## Macaca fascicularis CSAD – Cysteine sulfinic acid decarboxylase

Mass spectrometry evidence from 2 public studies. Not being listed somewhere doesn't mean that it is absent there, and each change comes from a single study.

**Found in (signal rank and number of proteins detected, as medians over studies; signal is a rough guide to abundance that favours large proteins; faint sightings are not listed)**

- spinal cord  #450 of 5200 (1 study)
- liver  #530 of 4300 (1 study)
- cerebral cortex  #1300 of 5300 (1 study)